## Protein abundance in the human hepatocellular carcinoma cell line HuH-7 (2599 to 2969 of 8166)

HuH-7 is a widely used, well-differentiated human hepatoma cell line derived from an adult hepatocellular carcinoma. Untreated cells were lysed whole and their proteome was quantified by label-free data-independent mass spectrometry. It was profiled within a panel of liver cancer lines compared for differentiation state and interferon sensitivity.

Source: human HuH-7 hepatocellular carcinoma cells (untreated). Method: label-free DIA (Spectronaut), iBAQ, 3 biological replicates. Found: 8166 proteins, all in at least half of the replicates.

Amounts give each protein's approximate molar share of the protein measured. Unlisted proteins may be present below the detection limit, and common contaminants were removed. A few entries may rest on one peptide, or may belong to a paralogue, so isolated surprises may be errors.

GTF2B: 23 ppm; ALDH16A1: 23 ppm; VKORC1L1: 23 ppm; INPP1: 23 ppm; ITGA1: 23 ppm; WDR33: 23 ppm; STRBP: 23 ppm; UNC45A: 23 ppm; CCNB1: 23 ppm; DDX54: 23 ppm; RABGGTB: 23 ppm; GUK1: 23 ppm; ASGR1: 23 ppm; AGA: 23 ppm; PELO: 23 ppm; RBM47: 23 ppm; MGST3: 23 ppm; ACSL1: 23 ppm; SLC1A5: 23 ppm.
COA6: 23 ppm; CSTF3: 23 ppm; NDUFS4: 23 ppm; HMOX2: 23 ppm; SNX6: 23 ppm; SYNGR2: 23 ppm; PRPSAP2: 23 ppm; ALCAM: 23 ppm; DECR2: 23 ppm; MRPS26: 23 ppm; SPC24: 23 ppm; TMED1: 23 ppm; CARM1: 23 ppm; MTX2: 23 ppm; NRBP1: 23 ppm; PWP1: 23 ppm; PCLAF: 23 ppm; SAP30BP: 23 ppm; KIF21A: 23 ppm.
NDUFA11: 23 ppm; B4GALT1: 23 ppm; CPNE8: 23 ppm; GOLGA2: 23 ppm; DOCK9: 23 ppm; SNX4: 23 ppm; LACTB: 23 ppm; SMYD5: 23 ppm; ABRAXAS2: 23 ppm; PPM1B: 23 ppm; UBLCP1: 23 ppm; MAP2K4: 23 ppm; OGT: 23 ppm; MFF: 23 ppm; ZC3H11A: 23 ppm; COMMD2: 23 ppm; DSCR9: 22 ppm; RBM28: 22 ppm; UQCRH: 22 ppm.
AP3D1: 22 ppm; SULT1C4: 22 ppm; HAGH: 22 ppm; TMEM205: 22 ppm; FTO: 22 ppm; GOLPH3: 22 ppm; PLRG1: 22 ppm; RTF1: 22 ppm; ZNF692: 22 ppm; MRPL55: 22 ppm; NHLRC2: 22 ppm; CLPB: 22 ppm; CLP1: 22 ppm; DPP4: 22 ppm; GAPVD1: 22 ppm; C4A: 22 ppm; RAP2C: 22 ppm; TMBIM6: 22 ppm; EMC4: 22 ppm.
RBPJ: 22 ppm; THUMPD3: 22 ppm; TUSC2: 22 ppm; CPSF3: 22 ppm; NAA25: 22 ppm; POLD1: 22 ppm; MYO1E: 22 ppm; UBXN6: 22 ppm; NIT1: 22 ppm; GHITM: 22 ppm; APLP2: 22 ppm; CHMP6: 22 ppm; MAPK3: 22 ppm; NFS1: 22 ppm; ERG28: 22 ppm; OGFOD1: 22 ppm; POLR1D: 22 ppm; FLRT3: 22 ppm; MTFP1: 22 ppm.
NUBP1: 22 ppm; IRF2BP2: 22 ppm; PUM1: 22 ppm; SEC24B: 22 ppm; LIG1: 22 ppm; TAB1: 22 ppm; TMBIM1: 22 ppm; PECR: 22 ppm; PCYT1A: 22 ppm; RSL24D1: 22 ppm; SMAD2: 22 ppm; GTSF1: 22 ppm; RNF2: 22 ppm; CDK5: 22 ppm; TACC3: 22 ppm; CPSF4: 22 ppm; MRPL27: 22 ppm; NAA20: 22 ppm; CCDC9: 22 ppm.
PPIG: 22 ppm; IFT27: 22 ppm; CUL2: 22 ppm; NUP88: 22 ppm; TMX3: 22 ppm; RANBP2: 22 ppm; DNPEP: 22 ppm; YRDC: 22 ppm; ERAL1: 22 ppm; POGLUT1: 22 ppm; RUNX2: 22 ppm; POLR2G: 22 ppm; GK: 21 ppm; SRRM1: 21 ppm; IDH3G: 21 ppm; ABHD14B: 21 ppm; RPS27A: 21 ppm; TRAPPC1: 21 ppm; GOPC: 21 ppm.
TRIM25: 21 ppm; AURKB: 21 ppm; DPF2: 21 ppm; HSPA4L: 21 ppm; CASP8: 21 ppm; TOR1AIP2: 21 ppm; MIA3: 21 ppm; NDUFB8: 21 ppm; ADH6: 21 ppm; DNAJC1: 21 ppm; MYADM: 21 ppm; STX18: 21 ppm; ERMP1: 21 ppm; NDUFA7: 21 ppm; PHLDB2: 21 ppm; PSMG2: 21 ppm; SNX27: 21 ppm; ID1: 21 ppm; MPZL1: 21 ppm.
STXBP2: 21 ppm; SPIRE1: 21 ppm; RMDN3: 21 ppm; CHMP2B: 21 ppm; EXOSC7: 21 ppm; LEO1: 21 ppm; DCTN5: 21 ppm; NCSTN: 21 ppm; CCN1: 21 ppm; GINS4: 21 ppm; DIMT1: 21 ppm; CRELD1: 21 ppm; SERPING1: 21 ppm; CUL4B: 21 ppm; SPTLC1: 21 ppm; RBMS2: 21 ppm; NOL6: 21 ppm; EIF4E2: 21 ppm; SLC2A1: 21 ppm.
LYZ: 21 ppm; HNF4A: 21 ppm; SORBS3: 21 ppm; IMPDH1: 21 ppm; AGT: 21 ppm; ATAD3B: 21 ppm; RSRC2: 21 ppm; ACTA1: 21 ppm; CDC27: 21 ppm; VPS33B: 21 ppm; GGPS1: 21 ppm; MAN2A1: 21 ppm; RRAS2: 21 ppm; EPHX2: 21 ppm; KIF2C: 20 ppm; SLC35B2: 20 ppm; ALDOB: 20 ppm; SREK1: 20 ppm; NECAP1: 20 ppm.
STX4: 20 ppm; HOOK3: 20 ppm; OPLAH: 20 ppm; CCN2: 20 ppm; TIGAR: 20 ppm; CDK6: 20 ppm; GEMIN6: 20 ppm; GSK3B: 20 ppm; MPHOSPH10: 20 ppm; DHX8: 20 ppm; ANLN: 20 ppm; GALT: 20 ppm; GIGYF2: 20 ppm; NBN: 20 ppm; CIAO1: 20 ppm; RAB33B: 20 ppm; DIP2B: 20 ppm; SVIP: 20 ppm; PDCD11: 20 ppm.
ARG1: 20 ppm; STIM1: 20 ppm; USP11: 20 ppm; ANKRD40: 20 ppm; TSPAN3: 20 ppm; STUB1: 20 ppm; ILVBL: 20 ppm; LRRC57: 20 ppm; DCTN6: 20 ppm; XYLB: 20 ppm; KIF13B: 20 ppm; ADAM10: 20 ppm; ABI2: 20 ppm; ZFAND6: 20 ppm; CEBPA: 20 ppm; TATDN1: 20 ppm; URB2: 20 ppm; DTD1: 20 ppm; AUP1: 20 ppm.
GATAD2B: 20 ppm; LSR: 20 ppm; YME1L1: 20 ppm; TMUB1: 20 ppm; CTBP2: 20 ppm; XPO5: 20 ppm; ARL15: 20 ppm; RRP9: 20 ppm; PALLD: 20 ppm; MRPL44: 20 ppm; PRPS1: 20 ppm; ENTPD5: 20 ppm; LARS2: 20 ppm; LMAN2L: 20 ppm; ATP6V1H: 20 ppm; NELFCD: 20 ppm; RRP12: 20 ppm; PACS1: 20 ppm; DDX24: 20 ppm.
NCBP1: 20 ppm; STBD1: 20 ppm; DHX16: 20 ppm; FKBP5: 20 ppm; DBT: 20 ppm; TJP1: 20 ppm; ITPKA: 20 ppm; METTL14: 20 ppm; LGALSL: 20 ppm; KCT2: 20 ppm; ZW10: 20 ppm; DLGAP5: 20 ppm; NIPSNAP3A: 20 ppm; SLTM: 19 ppm; ORC4: 19 ppm; DNASE2: 19 ppm; CD46: 19 ppm; PHACTR4: 19 ppm; EMC6: 19 ppm.
CD276: 19 ppm; IRAG2: 19 ppm; RING1: 19 ppm; NUDT1: 19 ppm; HABP4: 19 ppm; FKBP14: 19 ppm; PAXBP1: 19 ppm; RPP30: 19 ppm; RMDN1: 19 ppm; VAMP7: 19 ppm; SSH3: 19 ppm; PET100: 19 ppm; AKAP8: 19 ppm; S100A16: 19 ppm; MRPL21: 19 ppm; CKM: 19 ppm; HMGCL: 19 ppm; PPP4R1: 19 ppm; PRKAG1: 19 ppm.
PLBD1: 19 ppm; ADPGK: 19 ppm; LDLR: 19 ppm; FAHD1: 19 ppm; BRD4: 19 ppm; SUGP1: 19 ppm; CMTR1: 19 ppm; CRNKL1: 19 ppm; TNKS1BP1: 19 ppm; MCCC1: 19 ppm; PCYT1B: 19 ppm; PYCR3: 19 ppm; TMEM30A: 19 ppm; POP1: 19 ppm; MED15: 19 ppm; PDF: 19 ppm; CDK4: 19 ppm; MRPL57: 19 ppm; PUM3: 19 ppm.
AGL: 19 ppm; SHARPIN: 19 ppm; TEX30: 19 ppm; MZT2B: 19 ppm; SEH1L: 19 ppm; COPS7B: 19 ppm; CTSL: 19 ppm; HECTD1: 19 ppm; SCAMP1: 19 ppm; PAM16: 19 ppm; PRRC2A: 19 ppm; GINS1: 19 ppm; LHPP: 19 ppm; CNPY4: 19 ppm; SLC25A18: 19 ppm; RGPD8: 19 ppm; MRPS24: 19 ppm; ARL6IP4: 19 ppm; FDXR: 19 ppm.
OGDH: 19 ppm; PLD1: 19 ppm; PARVA: 19 ppm; DHPS: 19 ppm; WDR55: 19 ppm; NRF1: 19 ppm; IL1RAP: 19 ppm; EMC3: 19 ppm; LSM14B: 19 ppm; HPF1: 19 ppm; NOC3L: 19 ppm; BCAT2: 19 ppm; LARP7: 19 ppm; PDCD2L: 19 ppm; MIA2: 19 ppm; LARP4B: 19 ppm; FNBP1L: 19 ppm; ARHGEF2: 19 ppm; SPAG5: 19 ppm.
MGLL: 19 ppm; USE1: 19 ppm; EEF1AKMT4: 19 ppm; TAF9: 18 ppm; SMARCA4: 18 ppm; RAB34: 18 ppm; ARFIP2: 18 ppm; HNRNPLL: 18 ppm; TMEM115: 18 ppm; FAM32A: 18 ppm; CYB5R2: 18 ppm; ACY3: 18 ppm; SH3GLB2: 18 ppm; TRAPPC4: 18 ppm; SRC: 18 ppm; TMT1A: 18 ppm; LRRFIP2: 18 ppm; SFXN3: 18 ppm; PTPRF: 18 ppm.
GOLGB1: 18 ppm; PCCB: 18 ppm; PNKP: 18 ppm; NMNAT1: 18 ppm; POGLUT3: 18 ppm; ZFPL1: 18 ppm; NGDN: 18 ppm; CMSS1: 18 ppm; VPS36: 18 ppm; NAT14: 18 ppm.